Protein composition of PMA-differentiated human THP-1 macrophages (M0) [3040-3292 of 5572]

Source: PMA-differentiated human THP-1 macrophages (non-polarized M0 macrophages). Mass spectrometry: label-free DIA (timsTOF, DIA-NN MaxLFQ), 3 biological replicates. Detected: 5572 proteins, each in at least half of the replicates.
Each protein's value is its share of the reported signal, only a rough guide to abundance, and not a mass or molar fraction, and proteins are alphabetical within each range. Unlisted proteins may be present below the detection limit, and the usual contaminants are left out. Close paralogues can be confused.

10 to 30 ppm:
- Acetyl-CoA carboxylase 1 (ACACA) [Q13085]
- Arf-GAP with coiled-coil, ANK repeat and PH domain-containing protein 2 (ACAP2) [Q15057]
- Alpha-adducin (ADD1) [P35611]
- 2-aminoethanethiol dioxygenase (ADO) [Q96SZ5]
- 1-acyl-sn-glycerol-3-phosphate acyltransferase epsilon (AGPAT5) [Q9NUQ2]
- Protein AHNAK2 (AHNAK2) [Q8IVF2]
- Adenylate kinase 4, mitochondrial (AK4) [P27144]
- Delta-aminolevulinic acid dehydratase (ALAD) [P13716]
- Aldehyde dehydrogenase family 3 member A2 (ALDH3A2) [P51648]
- Anaphase-promoting complex subunit 4 (ANAPC4) [Q9UJX5]
- Anaphase-promoting complex subunit 7 (ANAPC7) [Q9UJX3]
- Ankyrin repeat and KH domain-containing protein 1 (ANKHD1) [Q8IWZ3]
- DCC-interacting protein 13-alpha (APPL1) [Q9UKG1]
- Set1/Ash2 histone methyltransferase complex subunit ASH2 (ASH2L) [Q9UBL3]
- Ubiquitin-like-conjugating enzyme ATG3 (ATG3) [Q9NT62]
- Probable phospholipid-transporting ATPase IIB (ATP9B) [O43861]
- Late secretory pathway protein AVL9 homolog (AVL9) [Q8NBF6]
- Beta-1,4-galactosyltransferase 1 (B4GALT1) [P15291]
- BAG family molecular chaperone regulator 1 (BAG1) [Q99933]
- BAG family molecular chaperone regulator 3 (BAG3) [O95817]
- Biogenesis of lysosome-related organelles complex 1 subunit 1 (BLOC1S1) [P78537]
- BLOC-1-related complex subunit 5 (BORCS5) [Q969J3]
- Golgi-resident adenosine 3',5'-bisphosphate 3'-phosphatase (BPNT2) [Q9NX62]
- UPF0489 protein C5orf22 (C5orf22) [Q49AR2]
- Caspase recruitment domain-containing protein 19 (CARD19) [Q96LW7]
- Coiled-coil domain-containing protein 43 (CCDC43) [Q96MW1]
- Vacuolar fusion protein CCZ1 homolog B (CCZ1B/CCZ1) [P86790]
- CD59 glycoprotein (CD59) [P13987]
- Pre-mRNA-processing factor 17 (CDC40) [O60508]
- Cyclin-dependent kinase 2 (CDK2) [P24941]
- Cyclin-dependent kinase 5 (CDK5) [Q00535]
- CDKN2AIP N-terminal-like protein (CDKN2AIPNL) [Q96HQ2]
- Phosphatidate cytidylyltransferase 2 (CDS2) [O95674]
- CCAAT/enhancer-binding protein alpha (CEBPA) [P49715]
- Small ribosomal subunit protein mS37 (CHCHD1) [Q96BP2]
- Chromodomain-helicase-DNA-binding protein 1-like (CHD1L) [Q86WJ1]
- Cytosolic iron-sulfur assembly component 2B (CIAO2B) [Q9Y3D0]
- CAP-Gly domain-containing linker protein 1 (CLIP1) [P30622]
- Polyribonucleotide 5'-hydroxyl-kinase Clp1 (CLP1) [Q92989]
- Citramalyl-CoA lyase, mitochondrial (CLYBL) [Q8N0X4]
- COMM domain-containing protein 10 (COMMD10) [Q9Y6G5]
- Crooked neck-like protein 1 (CRNKL1) [Q9BZJ0]
- CREB-regulated transcription coactivator 2 (CRTC2) [Q53ET0]
- Catenin alpha-1 (CTNNA1) [P35221]
- Cullin-3 (CUL3) [Q13618]
- CWF19-like protein 1 (CWF19L1) [Q69YN2]
- Uncharacterized protein CXorf38 (CXorf38) [Q8TB03]
- Cysteine-rich and transmembrane domain-containing protein 1 (CYSTM1) [Q9H1C7]
- Dephospho-CoA kinase domain-containing protein (DCAKD) [Q8WVC6]
- Dynactin subunit 6 (DCTN6) [O00399]
- DENN domain-containing protein 4C (DENND4C) [Q5VZ89]
- Decreased expression in renal and prostate cancer protein (DERPC) [P0CG12]
- Diacylglycerol kinase alpha (DGKA) [P23743]
- 2-oxoadipate dehydrogenase complex component E1 (DHTKD1) [Q96HY7]
- ATP-dependent RNA helicase DHX8 (DHX8) [Q14562]
- Death-inducer obliterator 1 (DIDO1) [Q9BTC0]
- DnaJ homolog subfamily B member 6 (DNAJB6) [O75190]
- DnaJ homolog subfamily C member 9 (DNAJC9) [Q8WXX5]
- Dedicator of cytokinesis protein 11 (DOCK11) [Q5JSL3]
- Docking protein 2 (DOK2) [O60496]
- Dual specificity protein phosphatase 12 (DUSP12) [Q9UNI6]
- Extracellular matrix protein 1 (ECM1) [Q16610]
- Enhancer of mRNA-decapping protein 3 (EDC3) [Q96F86]
- Endonuclease/exonuclease/phosphatase family domain-containing protein 1 (EEPD1) [Q7L9B9]
- Interferon-induced, double-stranded RNA-activated protein kinase (EIF2AK2) [P19525]
- EARP and GARP complex-interacting protein 1 (EIPR1) [Q53HC9]
- Epithelial membrane protein 3 (EMP3) [P54852]
- Endoglin (ENG) [P17813]
- Histone acetyltransferase p300 (EP300) [Q09472]
- Exocyst complex component 2 (EXOC2) [Q96KP1]
- Exosome complex component CSL4 (EXOSC1) [Q9Y3B2]
- Fibulin-1 (FBLN1) [P23142]
- Low affinity immunoglobulin gamma Fc region receptor II-a (FCGR2A) [P12318]
- FYVE, RhoGEF and PH domain-containing protein 3 (FGD3) [Q5JSP0]
- Alpha-ketoglutarate-dependent dioxygenase FTO (FTO) [Q9C0B1]
- Alpha-(1,6)-fucosyltransferase (FUT8) [Q9BYC5]
- Polypeptide N-acetylgalactosaminyltransferase 4 (GALNT4) [Q8N4A0]
- Golgi-specific brefeldin A-resistance guanine nucleotide exchange factor 1 (GBF1) [Q92538]
- Glutamate--cysteine ligase regulatory subunit (GCLM) [P48507]
- Glomulin (GLMN) [Q92990]
- Guanine nucleotide-binding protein-like 1 (GNL1) [P36915]
- N-acetylglucosamine-1-phosphotransferase subunit gamma (GNPTG) [Q9UJJ9]
- Golgin subfamily A member 3 (GOLGA3) [Q08378]
- Golgin subfamily A member 7 (GOLGA7) [Q7Z5G4]
- Glycerol-3-phosphate dehydrogenase 1-like protein (GPD1L) [Q8N335]
- Glutathione peroxidase 7 (GPX7) [Q96SL4]
- Beta-adrenergic receptor kinase 1 (GRK2) [P25098]
- Glycogen synthase kinase-3 beta (GSK3B) [P49841]
- General transcription factor IIF subunit 1 (GTF2F1) [P35269]
- General transcription factor 3C polypeptide 5 (GTF3C5) [Q9Y5Q8]
- Histone H2AX (H2AX/H2AC1) [P16104]
- HCLS1-associated protein X-1 (HAX1) [O00165]
- Heparan-alpha-glucosaminide N-acetyltransferase (HGSNAT) [Q68CP4]
- Porphobilinogen deaminase (HMBS) [P08397]
- Non-histone chromosomal protein HMG-17 (HMGN2) [P05204]
- Histamine N-methyltransferase (HNMT) [P50135]
- Heat shock 70 kDa protein 14 (HSPA14) [Q0VDF9]
- Alpha-L-iduronidase (IDUA) [P35475]
- SOSS complex subunit C (INIP) [Q9NRY2]
- Integrator complex subunit 1 (INTS1) [Q8N201]
- Integrator complex subunit 11 (INTS11) [Q5TA45]
- Integrator complex subunit 8 (INTS8) [Q75QN2]
- Importin-11 (IPO11) [Q9UI26]
- Pre-mRNA-splicing factor ISY1 homolog (ISY1) [Q9ULR0]
- Integrin beta-3 (ITGB3) [P05106]
- Inositol 1,4,5-trisphosphate-gated calcium channel ITPR2 (ITPR2) [Q14571]
- Lysosomal-associated transmembrane protein 5 (LAPTM5) [Q13571]
- La-related protein 4B (LARP4B) [Q92615]
- Probable D-lactate dehydrogenase, mitochondrial (LDHD) [Q86WU2]
- RNA polymerase-associated protein LEO1 (LEO1) [Q8WVC0]
- LIM domain and actin-binding protein 1 (LIMA1) [Q9UHB6]
- Lipoma-preferred partner (LPP) [Q93052]
- Leucine zipper protein 1 (LUZP1) [Q86V48]
- Mitotic spindle assembly checkpoint protein MAD1 (MAD1L1) [Q9Y6D9]
- Mitotic spindle assembly checkpoint protein MAD2A (MAD2L1) [Q13257]
- Transcription factor MafB (MAFB) [Q9Y5Q3]
- Melanoma-associated antigen D2 (MAGED2) [Q9UNF1]
- Protein MAK16 homolog (MAK16) [Q9BXY0]
- Epididymis-specific alpha-mannosidase (MAN2B2) [Q9Y2E5]
- Alpha-mannosidase 2C1 (MAN2C1) [Q9NTJ4]
- Mediator of RNA polymerase II transcription subunit 15 (MED15) [Q96RN5]
- 7SK snRNA methylphosphate capping enzyme (MEPCE) [Q7L2J0]
- GATOR2 complex protein MIOS (MIOS) [Q9NXC5]
- Methylmalonic aciduria type A protein, mitochondrial (MMAA) [Q8IVH4]
- MOB kinase activator 3A (MOB3A) [Q96BX8]
- Motile sperm domain-containing protein 2 (MOSPD2) [Q8NHP6]
- Mannose-6-phosphate isomerase (MPI) [P34949]
- 3-mercaptopyruvate sulfurtransferase (MPST) [P25325]
- rRNA methyltransferase 3, mitochondrial (MRM3) [Q9HC36]
- Large ribosomal subunit protein bL20m (MRPL20) [Q9BYC9]
- Large ribosomal subunit protein uL23m (MRPL23) [Q16540]
- Large ribosomal subunit protein mL42 (MRPL42) [Q9Y6G3]
- Large ribosomal subunit protein mL48 (MRPL48) [Q96GC5]
- Small ribosomal subunit protein uS12m (MRPS12) [O15235]
- Small ribosomal subunit protein mS25 (MRPS25) [P82663]
- Small ribosomal subunit protein mS35 (MRPS35) [P82673]
- Myeloid-associated differentiation marker (MYADM) [Q96S97]
- Glutamine-dependent NAD(+) synthetase (NADSYN1) [Q6IA69]
- NADH dehydrogenase [ubiquinone] 1 alpha subcomplex assembly factor 2 (NDUFAF2) [Q8N183]
- NADH dehydrogenase [ubiquinone] iron-sulfur protein 8, mitochondrial (NDUFS8) [O00217]
- Negative elongation factor B (NELFB) [Q8WX92]
- Nuclear transcription factor Y subunit beta (NFYB) [P25208]
- MKI67 FHA domain-interacting nucleolar phosphoprotein (NIFK) [Q9BYG3]
- NF-kappa-B-repressing factor (NKRF) [O15226]
- Nucleolar and coiled-body phosphoprotein 1 (NOLC1) [Q14978]
- Nuclear receptor-binding factor 2 (NRBF2) [Q96F24]
- Nuclear receptor-binding protein (NRBP1) [Q9UHY1]
- NudC domain-containing protein 1 (NUDCD1) [Q96RS6]
- ADP-ribose pyrophosphatase, mitochondrial (NUDT9) [Q9BW91]
- Numb-like protein (NUMBL) [Q9Y6R0]
- Nuclear pore complex protein Nup153 (NUP153) [P49790]
- Inactive ubiquitin thioesterase OTULINL (OTULINL) [Q9NUU6]
- Platelet-activating factor acetylhydrolase 2, cytoplasmic (PAFAH2) [Q99487]
- Mitochondrial import inner membrane translocase subunit TIM16 (PAM16) [Q9Y3D7]
- Poly(rC)-binding protein 3 (PCBP3) [P57721]
- Chronophin (PDXP) [Q96GD0]
- Plasmanylethanolamine desaturase 1 (PEDS1) [A5PLL7]
- Proline-, glutamic acid- and leucine-rich protein 1 (PELP1) [Q8IZL8]
- PHD and RING finger domain-containing protein 1 (PHRF1) [Q9P1Y6]
- Phytanoyl-CoA dioxygenase, peroxisomal (PHYH) [O14832]
- Piezo-type mechanosensitive ion channel component 1 (PIEZO1) [Q92508]
- GPI-anchor transamidase (PIGK) [Q92643]
- Phosphatidylinositol 3-kinase catalytic subunit type 3 (PIK3C3) [Q8NEB9]
- Type 1 phosphatidylinositol 4,5-bisphosphate 4-phosphatase (PIP4P1) [Q86T03]
- 1-phosphatidylinositol 4,5-bisphosphate phosphodiesterase beta-3 (PLCB3) [Q01970]
- Protein O-glucosyltransferase 1 (POGLUT1) [Q8NBL1]
- DNA polymerase delta catalytic subunit (POLD1) [P28340]
- DNA-directed RNA polymerase I subunit RPA2 (POLR1B) [Q9H9Y6]
- DNA-directed RNA polymerase II subunit RPB7 (POLR2G) [P62487]
- DNA-directed RNA polymerase II subunit RPB9 (POLR2I) [P36954]
- Ribonucleases P/MRP protein subunit POP1 (POP1) [Q99575]
- Suppressor of SWI4 1 homolog (PPAN) [Q9NQ55]
- Protein phosphatase 1A (PPM1A) [P35813]
- Nuclear inhibitor of protein phosphatase 1 (PPP1R8) [Q12972]
- PRA1 family protein 2 (PRAF2) [O60831]
- Interferon-inducible double-stranded RNA-dependent protein kinase activator A (PRKRA) [O75569]
- Pre-mRNA-splicing factor 38B (PRPF38B) [Q5VTL8]
- PC4 and SFRS1-interacting protein (PSIP1) [O75475]
- 26S proteasome non-ATPase regulatory subunit 10 (PSMD10) [O75832]
- Proteasome assembly chaperone 2 (PSMG2) [Q969U7]
- Protein-tyrosine kinase 2-beta (PTK2B) [Q14289]
- Protein tyrosine phosphatase type IVA 1 (PTP4A1) [Q93096]
- Peptidyl-tRNA hydrolase 2, mitochondrial (PTRH2) [Q9Y3E5]
- Transcriptional regulator QRICH1 (QRICH1) [Q2TAL8]
- Rab GTPase-activating protein 1-like (RABGAP1L) [Q5R372]
- RalA-binding protein 1 (RALBP1) [Q15311]
- RNA guanine-N7 methyltransferase activating subunit (RAMAC) [Q9BTL3]
- Ras GTPase-activating protein 1 (RASA1) [P20936]
- RNA-binding protein 12B (RBM12B) [Q8IXT5]
- RNA-binding protein 7 (RBM7) [Q9Y580]
- Retinol dehydrogenase 14 (RDH14) [Q9HBH5]
- Oligoribonuclease, mitochondrial (REXO2) [Q9Y3B8]
- Rhomboid-related protein 4 (RHBDD1) [Q8TEB9]
- 2-iminobutanoate/2-iminopropanoate deaminase (RIDA) [P52758]
- RING-box protein 2 (RNF7) [Q9UBF6]
- Retinoic acid receptor RXR-beta (RXRB) [P28702]
- Protein SCAF11 (SCAF11) [Q99590]
- SR-related and CTD-associated factor 8 (SCAF8) [Q9UPN6]
- Stromal cell-derived factor 2 (SDF2) [Q99470]
- Protein transport protein Sec23A (SEC23A) [Q15436]
- Sestrin-1 (SESN1) [Q9Y6P5]
- Nucleotide exchange factor SIL1 (SIL1) [Q9H173]
- Equilibrative nucleoside transporter 1 (SLC29A1) [Q99808]
- Sodium-coupled neutral amino acid transporter 7 (SLC38A7) [Q9NVC3]
- Zinc transporter ZIP11 (SLC39A11) [Q8N1S5]
- SWI/SNF complex subunit SMARCC1 (SMARCC1) [Q92922]
- Nuclear autoantigen Sp-100 (SP100) [P23497]
- Mitochondrial inner membrane m-AAA protease component paraplegin (SPG7) [Q9UQ90]
- Kunitz-type protease inhibitor 1 (SPINT1) [O43278]
- Signal peptide peptidase-like 2A (SPPL2A) [Q8TCT8]
- Proto-oncogene tyrosine-protein kinase Src (SRC) [P12931]
- Protein SSXT (SS18) [Q15532]
- Signal transducer and activator of transcription 6 (STAT6) [P42226]
- Stromal interaction molecule 1 (STIM1) [Q13586]
- E3 ubiquitin-protein ligase CHIP (STUB1) [Q9UNE7]
- Syntaxin-17 (STX17) [P56962]
- Transcription initiation factor TFIID subunit 9 (TAF9) [Q16594]
- Tubulin-specific chaperone E (TBCE) [Q15813]
- Serine/threonine-protein kinase TBK1 (TBK1) [Q9UHD2]
- Testis-expressed protein 264 (TEX264) [Q9Y6I9]
- Tuftelin-interacting protein 11 (TFIP11) [Q9UBB9]
- Cytotoxic granule associated RNA binding protein TIA1 (TIA1) [P31483]
- Mitochondrial import inner membrane translocase subunit Tim17-B (TIMM17B) [O60830]
- Thymidine kinase 2, mitochondrial (TK2) [O00142]
- Trimeric intracellular cation channel type B (TMEM38B) [Q9NVV0]
- Transportin-2 (TNPO2) [O14787]
- EKC/KEOPS complex subunit TPRKB (TPRKB) [Q9Y3C4]
- Translocating chain-associated membrane protein 1 (TRAM1) [Q15629]
- Trafficking protein particle complex subunit 11 (TRAPPC11) [Q7Z392]
- TRIO and F-actin-binding protein (TRIOBP) [Q9H2D6]
- Thioredoxin-like protein 4A (TXNL4A) [P83876]
- Non-receptor tyrosine-protein kinase TYK2 (TYK2) [P29597]
- Ubiquitin-like modifier-activating enzyme 5 (UBA5) [Q9GZZ9]
- Ubiquitin-conjugating enzyme E2 A (UBE2A) [P49459]
- Ubiquitin-conjugating enzyme E2 D1 (UBE2D1) [P51668]
- (E3-independent) E2 ubiquitin-conjugating enzyme (UBE2O) [Q9C0C9]
- Ubiquitin-conjugating enzyme E2 Q1 (UBE2Q1) [Q7Z7E8]
- Ubiquitin conjugation factor E4 B (UBE4B) [O95155]
- Ubiquitin domain-containing protein UBFD1 (UBFD1) [O14562]
- UBX domain-containing protein 7 (UBXN7) [O94888]
- Uridine-cytidine kinase 2 (UCK2) [Q9BZX2]
- Ubiquitin carboxyl-terminal hydrolase 4 (USP4) [Q13107]
- Utrophin (UTRN) [P46939]
- Protein virilizer homolog (VIRMA) [Q69YN4]
- Vacuolar protein sorting-associated protein 26C (VPS26C) [O14972]
- VPS35 endosomal protein-sorting factor-like (VPS35L) [Q7Z3J2]
- WD repeat-containing protein 36 (WDR36) [Q8NI36]
- WD repeat-containing protein 91 (WDR91) [A4D1P6]
- Pre-mRNA-splicing factor SYF1 (XAB2) [Q9HCS7]
- YLP motif-containing protein 1 (YLPM1) [P49750]
- Cytoplasmic 60S subunit biogenesis factor ZNF622 (ZNF622) [Q969S3]
- Zinc finger protein 638 (ZNF638) [Q14966]
- Protein ZNRD2 (ZNRD2) [O60232]